**Eps15 – Epidermal growth factor receptor substrate 15 in Mus musculus (entries 1 to 171 of 342)**

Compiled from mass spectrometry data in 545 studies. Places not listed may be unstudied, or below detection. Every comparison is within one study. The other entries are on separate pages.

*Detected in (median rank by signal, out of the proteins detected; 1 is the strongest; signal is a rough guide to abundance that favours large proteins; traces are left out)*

  dorsal root ganglion macrophages [no. 150 of 1900 (1 study)]
  Hepa 1-6 cells [no. 310 of 7800 (1 study)]
  liver sinusoidal endothelial cells [no. 310 of 6500 (1 study)]
  liver endothelial cells [no. 280 of 4100 (1 study)]
  midbrain [no. 320 of 5100 (1 study)]
  reticulocytes [no. 300 of 2000 (1 study)]
  glomeruli [no. 740 of 9700 (1 study)]
  spermatocytes [no. 630 of 7000 (1 study)]
  forebrain [no. 750 of 7600 (1 study)]
  spermatogonia [no. 890 of 7300 (1 study)]
  E0771 cells [no. 960 of 6000 (1 study)]
  peritoneal macrophages [no. 1000 of 6800 (1 study)]
  KPK cells [no. 760 of 3700 (1 study)]
  peritoneal exudate cells [no. 900 of 4700 (1 study)]
  visceral adipose tissue [no. 1000 of 6300 (2 studies, 1000 to 1100)]
  diaphragm [no. 1000 of 6100 (1 study)]
  ML-1 cells [no. 1100 of 7000 (1 study)]
  testis [no. 990 of 5500 (8 studies, middle half 770 to 1300)]
  lymph node T cells [no. 1100 of 7000 (1 study)]
  MutuDC cells [no. 1100 of 6400 (1 study)]
  subcutaneous adipose tissue [no. 1100 of 6200 (2 studies, 980 to 1200)]
  NIH-3T3 cells [no. 1000 of 5300 (6 studies, 840 to 1900)]
  round spermatids [no. 1100 of 6100 (2 studies, 740 to 1400)]
  femur [no. 1100 of 6200 (1 study)]
  B cells [no. 1200 of 6800 (2 studies, 570 to 1700)]
  preosteoclasts [no. 1100 of 5600 (1 study)]
  hepatoma cells [no. 1400 of 8600 (1 study)]
  pelvis [no. 1200 of 6100 (1 study)]
  thalamus [no. 1500 of 8800 (1 study)]
  spleen [no. 1300 of 6300 (12 studies, middle half 1100 to 1500)]
  bone marrow-derived macrophages [no. 1200 of 5600 (10 studies, middle half 1000 to 1600)]
  preCFU-E bone marrow progenitors [no. 1100 of 4400 (1 study)]
  gonadal adipose tissue [no. 1300 of 6400 (1 study)]
  astrocytes [no. 1400 of 6800 (2 studies, 1000 to 1700)]
  forearm bone [no. 1300 of 6400 (1 study)]
  glomerular endothelial cells [no. 1100 of 4000 (1 study)]
  KP-1 cells [no. 1000 of 3600 (1 study)]
  B16-F10 cells [no. 1500 of 7400 (1 study)]
  spleen B cells [no. 1300 of 5900 (2 studies, 1200 to 1400)]
  LLC cells [no. 1300 of 5500 (1 study)]
  subcutaneous white adipose tissue [no. 1300 of 6100 (3 studies, 1100 to 1800)]
  kidney glomerulus [no. 1600 of 8800 (1 study)]
  blood progenitor cells [no. 1600 of 8300 (1 study)]
  activated B cells [no. 1500 of 7800 (2 studies, 1400 to 1600)]
  bone marrow [no. 1400 of 6200 (3 studies, 1200 to 1800)]
  bone marrow neutrophils [no. 1100 of 4000 (3 studies, 750 to 1600)]
  skin fibroblasts [no. 1300 of 5400 (1 study)]
  B16 cells [no. 1300 of 5600 (1 study)]
  peritoneal mast cells [no. 1200 of 4700 (1 study)]
  colon epithelium (Mus musculus with Citrobacter rodentium) [no. 1400 of 6300 (1 study)]
  intestine [no. 1600 of 7800 (2 studies, 1300 to 1900)]
  lung neutrophils [no. 1200 of 4000 (2 studies, 1000 to 1300)]
  hematopoietic stem cells [no. 1300 of 5100 (2 studies, 1100 to 1600)]
  lung fibroblasts [no. 1600 of 7100 (1 study)]
  Ba/F3 cells [no. 1300 of 4900 (3 studies, 1100 to 1700)]
  colon epithelial cells [no. 1400 of 5800 (4 studies, 870 to 2200)]
  MH22a cells [no. 1500 of 6300 (1 study)]
  dorsal root ganglion [no. 1700 of 7900 (3 studies, 680 to 1800)]
  marginal zone B cells [no. 1300 of 4900 (1 study)]
  splenic marginal zone B cells [no. 1300 of 4900 (1 study)]
  intestinal organoids [no. 1300 of 4400 (2 studies, 670 to 1900)]
  activated splenocytes [no. 1400 of 5000 (1 study)]
  lung [no. 1500 of 5700 (19 studies, middle half 1200 to 1800)]
  mammary tumor cells [no. 1000 of 2700 (1 study)]
  sperm [no. 1300 of 4200 (3 studies, 1200 to 2000)]
  full-grown oocytes [no. 1100 of 3200 (2 studies, 860 to 1400)]
  bone marrow monocytes [no. 1300 of 4100 (1 study)]
  hepatocytes [no. 1500 of 5300 (4 studies, 1200 to 2600)]
  spleen T cells [no. 1200 of 3300 (1 study)]
  bone marrow inflammatory monocytes [no. 1700 of 6700 (1 study)]
  1-cell embryo [no. 1100 of 2500 (1 study)]
  sciatic nerve [no. 1600 of 5500 (6 studies, 700 to 2800)]
  muscle stem cells [no. 1600 of 5900 (2 studies, 850 to 2400)]
  podocytes [no. 1600 of 5500 (2 studies, 1400 to 1700)]
  preMegE bone marrow progenitors [no. 1400 of 4200 (1 study)]
  kidney abscess (Mus musculus with Staphylococcus aureus) [no. 990 of 2100 (1 study)]
  epididymal white adipose tissue [no. 1600 of 5500 (4 studies, 1200 to 2200)]
  calvaria [no. 1500 of 4600 (1 study)]
  ileum [no. 1300 of 3800 (2 studies, 560 to 2100)]
  cytotoxic T cells [no. 1800 of 6600 (5 studies, 1500 to 2600)]
  lineage-negative bone marrow cells [no. 1400 of 4000 (1 study)]
  adipose tissue [no. 1800 of 6500 (1 study)]
  aortic arch [no. 920 of 1700 (1 study)]
  mesangial cells [no. 1300 of 3500 (1 study)]
  fibroblasts [no. 1800 of 6400 (2 studies, 1500 to 2100)]
  macrophages [no. 1700 of 5500 (2 studies, 1600 to 1800)]
  cultured microglia [no. 1900 of 7000 (1 study)]
  pericytes [no. 1600 of 5000 (1 study)]
  blood basophils [no. 1400 of 3700 (1 study)]
  cortical astrocytes [no. 1900 of 6500 (1 study)]
  activated CD4+ T cells [no. 1600 of 4600 (2 studies)]
  Hoxb8-derived macrophages [no. 1700 of 5100 (2 studies, 1500 to 1900)]
  dentate gyrus [no. 1700 of 4700 (1 study)]
  abscess interface (Mus musculus with Staphylococcus aureus) [no. 1100 of 2200 (1 study)]
  blood plasma [no. 1200 of 2400 (1 study)]
  gonadal white adipocytes [no. 2100 of 7600 (1 study)]
  MII oocytes [no. 1800 of 5200 (3 studies, 1200 to 2000)]
  kidney cortex [no. 1000 of 1800 (1 study)]
  natural killer cells [no. 1700 of 4600 (1 study)]
  large intestine [no. 2100 of 7300 (1 study)]
  tendon [no. 1400 of 3000 (2 studies, 1200 to 1500)]
  CD8+ T cells [no. 2100 of 6700 (11 studies, middle half 1700 to 2700)]
  liver [no. 1800 of 5200 (70 studies, middle half 1300 to 2300)]
  kidney tubules [no. 2000 of 6100 (2 studies, 1800 to 2100)]
  late 2-cell embryo [no. 1800 of 5200 (2 studies, 1600 to 2000)]
  late 1-cell embryo [no. 1800 of 5200 (2 studies, 1800 to 1900)]
  Th2 cells [no. 2100 of 7200 (2 studies, 1200 to 3000)]
  kidney [no. 1900 of 5700 (21 studies, middle half 1600 to 2400)]
  thymus [no. 2300 of 7800 (3 studies, 1300 to 2400)]
  skin [no. 1900 of 5400 (2 studies, 1500 to 2300)]
  Th17 cells [no. 1700 of 4600 (2 studies, 1600 to 1900)]
  small intestine [no. 2000 of 6000 (2 studies, 1400 to 2500)]
  iKras PDAC cells [no. 1900 of 5100 (1 study)]
  2-cell embryo [no. 1200 of 2200 (1 study)]
  RAW264.7 cells [no. 1900 of 5100 (4 studies, 990 to 2500)]
  microglia [no. 2000 of 6000 (9 studies, middle half 1600 to 2100)]
  immortalized bone marrow-derived macrophages [no. 1700 of 3900 (4 studies, 1500 to 3100)]
  primary hepatocytes [no. 1900 of 4900 (2 studies, 1500 to 2200)]
  spinal cord neural stem cells [no. 2000 of 5400 (1 study)]
  4-cell embryo [no. 1600 of 3600 (2 studies, 1300 to 2000)]
  CD4+ T cells [no. 2100 of 6100 (9 studies, middle half 1500 to 2600)]
  8-cell embryo [no. 1700 of 3900 (2 studies, 1400 to 2000)]
  N9 microglia [no. 2200 of 6300 (1 study)]
  brain endothelial cells [no. 2000 of 5500 (3 studies, 720 to 2700)]
  morula [no. 1800 of 4300 (2 studies, 1300 to 2300)]
  jejunum [no. 2400 of 7600 (2 studies, 2000 to 2800)]
  T cells [no. 2100 of 6100 (3 studies, 1800 to 2300)]
  brown adipose tissue [no. 1900 of 4700 (7 studies, 1100 to 2800)]
  mammary xenograft tumor (Homo sapiens with Mus musculus) [no. 2500 of 8100 (1 study)]
  cerebral cortex [no. 2200 of 6500 (8 studies, middle half 2100 to 2500)]
  oocytes [no. 1700 of 3600 (3 studies, 890 to 1700)]
  corpus callosum [no. 2000 of 5100 (2 studies, 1300 to 2700)]
  γδT17 cells [no. 2200 of 6100 (1 study)]
  alveolar macrophages [no. 1800 of 4000 (1 study)]
  spinal cord macrophages [no. 2600 of 8400 (1 study)]
  lung tumor [no. 2100 of 5500 (1 study)]
  distal colon [no. 2200 of 6000 (1 study)]
  skeletal muscle [no. 1700 of 3700 (10 studies, middle half 1400 to 2300)]
  brain [no. 2200 of 5800 (32 studies, middle half 1600 to 2800)]
  blastocyst [no. 2000 of 5100 (2 studies)]
  ovary [no. 2400 of 6900 (2 studies, 2000 to 2700)]
  liver-recruited macrophages [no. 2000 of 4600 (1 study)]
  BMA3.1A7 cells [no. 2100 of 5500 (1 study)]
  splenic red pulp macrophages [no. 2300 of 6400 (1 study)]
  muscle [no. 1700 of 3500 (2 studies, 1600 to 1900)]
  3T3-L1 adipocytes [no. 1600 of 3000 (1 study)]
  bone marrow pro/pre-B cells [no. 1900 of 4200 (1 study)]
  glomerulus [no. 2100 of 5100 (4 studies, 1900 to 2500)]
  muscle-tendon junction [no. 1700 of 3400 (1 study)]
  synovial fluid [no. 1300 of 2000 (1 study)]
  proximal colon [no. 2300 of 5900 (1 study)]
  cerebellum [no. 1800 of 3600 (9 studies, middle half 1500 to 2000)]
  embryonic fibroblasts [no. 2500 of 6400 (18 studies, middle half 1800 to 2800)]
  paw skin [no. 2600 of 6900 (2 studies, 2200 to 2900)]
  frontal cortex [no. 2300 of 5400 (2 studies, 1600 to 2900)]
  naive CD4+ T cells [no. 1900 of 3800 (3 studies, 790 to 2300)]
  bEnd.3 cells [no. 2300 of 5300 (2 studies, 2000 to 2600)]
  Hoxb8-derived neutrophils [no. 1900 of 3900 (1 study)]
  NCU10K cells [no. 1900 of 3600 (1 study)]
  C2C12 cells [no. 2400 of 6100 (2 studies, 2300 to 2600)]
  nucleus accumbens [no. 2300 of 5400 (1 study)]
  heart [no. 2200 of 4700 (15 studies, middle half 1800 to 3200)]
  mast cells [no. 2600 of 6600 (1 study)]
  CLU177 cells [no. 2000 of 4100 (1 study)]
  sublingual gland [no. 2000 of 3900 (1 study)]
  prefrontal cortex [no. 2400 of 5600 (4 studies, 1600 to 3100)]
  striatum [no. 2400 of 5700 (7 studies, 390 to 3000)]
  hippocampus [no. 2300 of 5100 (22 studies, middle half 1900 to 2900)]
  lung adenocarcinoma cells [no. 2400 of 5500 (1 study)]
  aorta [no. 2200 of 4400 (3 studies, 1700 to 3000)]
  cortical GFP-negative cells [no. 2000 of 3900 (2 studies, 1800 to 2300)]